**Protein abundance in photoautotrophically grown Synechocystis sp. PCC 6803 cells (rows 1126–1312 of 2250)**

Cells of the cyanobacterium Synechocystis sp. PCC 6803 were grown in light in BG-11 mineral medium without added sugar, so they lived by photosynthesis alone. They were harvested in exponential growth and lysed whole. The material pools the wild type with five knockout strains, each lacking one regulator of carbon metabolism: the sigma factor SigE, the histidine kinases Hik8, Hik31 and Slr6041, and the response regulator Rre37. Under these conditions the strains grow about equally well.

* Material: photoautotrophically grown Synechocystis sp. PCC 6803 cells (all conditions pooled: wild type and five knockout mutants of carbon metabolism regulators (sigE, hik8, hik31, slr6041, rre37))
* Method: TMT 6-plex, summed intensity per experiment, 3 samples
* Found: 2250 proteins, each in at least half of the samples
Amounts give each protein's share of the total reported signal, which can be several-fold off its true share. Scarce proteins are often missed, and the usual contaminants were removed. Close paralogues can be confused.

Id,Description,Abundance (ppm)
ispE,4-diphosphocytidyl-2-C-methyl-D-erythritol kinase,63
sll1640,Sll1640 protein,63
slr0773,Slr0773 protein,63
hemH,Ferrochelatase,63
mutS,DNA mismatch repair protein MutS,62
sll1004,Sll1004 protein,62
slr0250,Slr0250 protein,62
slr1579,Slr1579 protein,62
sll0814,Sll0814 protein,62
slr7073,Slr7073 protein,62
sll1121,DNA 3'-5' helicase,61
slr1603,Slr1603 protein,61
slr2053,putative hydrolase,61
sll1662,probable prephenate dehydratase,61
bfrB,Bacterioferritin BfrB,60
sll0267,unknown protein,60
sll5048,probable glycosyltransferase,60
slr0569,unknown protein,60
slr0904,competence protein ComM homolog,60
sll0166,a fusion protein between uroporphyrinogen-III C-methyltransferase (CobA/CorA) and uroporphyrinogen-III synthase (HemD),59
slr1039,Slr1039 protein,59
slr1048,hypothetical protein,59
slr0575,Thylakoid membrane protein slr0575,59
slr0617,unknown protein,59
sll1884,Sll1884 protein,58
sll0283,Sll0283 protein,58
sll1455,Sll1455 protein,58
slr1970,Slr1970 protein,58
chlD,Magnesium-chelatase subunit ChlD,58
tmk,Thymidylate kinase,58
purM,Phosphoribosylformylglycinamidine cyclo-ligase,57
slr1437,unknown protein,57
slr0890,unknown protein,56
rpoZ,DNA-directed RNA polymerase subunit omega,56
slr1717,Uncharacterized protein slr1717,56
slr1194,Slr1194 protein,56
spkF,Serine/threonine-protein kinase F,56
slr1216,Mg2+ transport protein,56
sll0649,two-component response regulator OmpR subfamily,55
slr1109,similar to ankyrin,55
slr1881,ATP-binding subunit of the ABC-type Nat permease for neutral amino acids,55
pfkA1,ATP-dependent 6-phosphofructokinase 1,55
slr0941,Slr0941 protein,55
slr0111,unknown protein,55
cysH,Phosphoadenosine 5'-phosphosulfate reductase,55
sll1233,Sll1233 protein,55
slr0184,unknown protein,55
slr2100,two-component response regulator,55
slr1046,putative TatA protein,55
slr1861,probable sigma regulatory factor,54
slr1302,protein involved in constitutive low affinity CO2 uptake,54
slr0361,Uncharacterized RNA pseudouridine synthase slr0361,54
slr0982,probable polysaccharide ABC transporter ATP binding subunit,54
kdpB,Potassium-transporting ATPase ATP-binding subunit,54
slr5023,Slr5023 protein,54
slr1125,probable glucosyl transferase,54
slr1968,unknown protein,54
sll0237,unknown protein,54
sll1446,Sll1446 protein,53
sfsA,Sugar fermentation stimulation protein homolog,53
slr1073,unknown protein,53
slr0882,Slr0882 protein,53
sll0842,neopullulanase,53
sll0837,"periplasmic protein, function unknown",53
slr1972,Uncharacterized PIN and TRAM-domain containing protein slr1972,53
slr1877,"2-hydroxyhepta-2,4-diene-1,7-dioate isomerase",53
slr0065,Slr0065 protein,53
sll0489,ATP-binding protein of ABC transporter,53
slr1773,unknown protein,52
sll0482,unknown protein,52
slr0060,unknown protein,52
slr1263,Slr1263 protein,52
slr0334,unknown protein,52
slr1828,"ferredoxin, petF-like protein",52
slr0580,aluminum resistance protein homolog,52
def,Peptide deformylase,52
slr1588,two-component transcription regulator,52
sll0470,Sll0470 protein,52
rsmG,Ribosomal RNA small subunit methyltransferase G,52
slr1379,quinol oxidase subunit I,52
slr0384,sulfoquinovosyldiacylglycerol biosynthesis protein SqdX,52
slr1983,two-component hybrid sensor and regulator,52
slr1809,unknown protein,51
slr0387,cysteine desulfurase NifS,51
sll1913,Sll1913 protein,51
slr0699,unknown protein,51
sll0764,urea transport system ATP-binding protein,51
sll0400,Uncharacterized protein sll0400,51
sll1773,"Putative quercetin 2,3-dioxygenase sll1773",51
slr0698,Slr0698 protein,51
ssr3341,Ssr3341 protein,51
sll1041,similar to sulfate transport ATP-binding protein CysA,51
prfC,Peptide chain release factor 3,51
sll1296,two-component hybrid sensor and regulator,51
slr0583,similar to GDP-fucose synthetase,51
sll0319,"periplasmic protein, function unknown",51
slr2015,"type 4 pilin-like protein, essential for motility",50
slr5058,Slr5058 protein,50
sll0640,Uncharacterized transporter sll0640,49
smc,Chromosome partition protein Smc,49
thf1,Protein Thf1,49
sigC,Probable RNA polymerase sigma-C factor,49
sll1582,unknown protein,49
ssl1377,hypothetical protein,49
sll0783,unknown protein,49
spkC,Serine/threonine-protein kinase C,49
proB,Glutamate 5-kinase,49
sll1481,ABC-transporter membrane fusion protein,49
murQ,N-acetylmuramic acid 6-phosphate etherase,48
queD,"6-carboxy-5,6,7,8-tetrahydropterin synthase",48
slr2122,Slr2122 protein,48
spoT,"Probable guanosine-3',5'-bis(diphosphate) 3'-pyrophosphohydrolase",48
slr0468,unknown protein,48
nadC,Probable nicotinate-nucleotide pyrophosphorylase [carboxylating],48
ispF,"2-C-methyl-D-erythritol 2,4-cyclodiphosphate synthase",48
sll1563,unknown protein,48
slr1077,probable glycosyltransferase,47
rlmN,Probable dual-specificity RNA methyltransferase RlmN,47
sll0337,"phosphate sensor, two-component sensor histidine kinase",47
slr0467,conserved component of ABC transporter for natural amino acids,47
slr0535,protease,47
slr0723,Slr0723 protein,47
slr1247,phosphate-binding periplasmic protein precursor (PBP),47
sll0737,Sll0737 protein,47
sll1349,phosphoglycolate phosphatase,47
kaiA,Circadian clock oscillator protein KaiA,46
glpD,Glycerol-3-phosphate dehydrogenase,46
sll8001,Sll8001 protein,46
ssl1762,hypothetical protein,46
slr0312,two-component response regulator NarL subfamily,46
sll1516,Sll1516 protein,46
slr1982,two-component response regulator CheY subfamily,46
slr1819,Uncharacterized protein slr1819,46
slr0734,Slr0734 protein,46
sll1087,similar to sodium/glucose cotransporter,46
sll0413,Sll0413 protein,46
slr2125,Slr2125 protein,46
sll0749,Sll0749 protein,46
sll1924,cAMP receptor protein sycrp1 homolog,45
sll1036,Sll1036 protein,45
sll1831,"glycolate oxidase subunit, (Fe-S)protein",45
sll0216,Sll0216 protein,45
slr2043,zinc transport system substrate-binding protein,45
sll1672,two-component hybrid sensor and regulator,45
slr1368,precorrin decarbocylase,45
slr0681,probable sodium/calcium exchanger protein,45
sll0045,sucrose phosphate synthase,45
slr0985,"dTDP-4-dehydrorhamnose 3,5-epimerase",45
slr1378,Slr1378 protein,45
slr1055,magnesium protoporphyrin IX chelatase subunit H,45
sll2009,processing protease,45
sll0394,unknown protein,45
mnmG,tRNA uridine 5-carboxymethylaminomethyl modification enzyme MnmG,44
adhA,Aldehyde reductase AdhA,44
minE,Putative cell division topological specificity factor,44
prfB,Peptide chain release factor 2,44
slr0842,Slr0842 protein,44
sll2015,Sll2015 protein,44
slr1383,unknown protein,44
icfG,Protein IcfG,44
ccmN,Carboxysome assembly protein CcmN,43
slr7011,unknown protein,43
sll1667,"periplasmic protein, similar to mitochondrial outer membrane 72K protein",43
sll0157,Sll0157 protein,43
slr1440,Slr1440 protein,43
slr1043,similar to chemotaxis protein CheW,43
sll1284,esterase,42
glsA,Glutaminase,42
pfkA2,ATP-dependent 6-phosphofructokinase 2,42
slr1748,probable phosphoglycerate mutase,42
slr1173,Slr1173 protein,42
slr0872,Slr0872 protein,42
slr2074,similar to mannose-1-phosphate guanylyltransferase,42
slr0818,Slr0818 protein,42
gatC,Glutamyl-tRNA(Gln) amidotransferase subunit C,42
slr1721,Slr1721 protein,42
queA,S-adenosylmethionine:tRNA ribosyltransferase-isomerase,41
slr1851,Uncharacterized protein slr1851,41
slr0378,similar to 7-beta-(4-carbaxybutanamido)cephalosporanic acid acylase,41
sll0540,phosphate-binding protein PstS homolog,41
slr6097,type I site-specific deoxyribonuclease,41
slr1041,two-component response regulator PatA subfamily,41
slr0678,Putative biopolymer transport protein ExbD,41
secE,Protein translocase subunit SecE,40
sll1938,Sll1938 protein,40
slr1597,"chromosome partitioning ATPase, ParA family",40
ssl1046,Ssl1046 protein,40